ECHDC1 – Ethylmalonyl-CoA decarboxylase, Bos taurus

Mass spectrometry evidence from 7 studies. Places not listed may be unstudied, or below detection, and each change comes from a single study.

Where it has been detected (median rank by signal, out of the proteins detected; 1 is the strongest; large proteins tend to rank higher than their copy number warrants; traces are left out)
- submandibular gland [#170 of 3100 (1 study)]
- foodcrust [#150 of 230 (1 study)]
- kidney [#2400 of 5200 (1 study)]
- arcuate nucleus [#2500 of 4300 (1 study)]

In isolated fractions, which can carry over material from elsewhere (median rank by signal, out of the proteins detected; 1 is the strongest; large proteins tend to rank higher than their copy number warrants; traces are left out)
- milk, extracellular vesicles [#120 of 500 (2 studies)]

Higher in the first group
- conventional differentiation medium vs undifferentiated myoblasts in myoblast medium, in primary bovine myoblast lines derived from skeletal muscle and expanded in culture: 3.5× (n=2)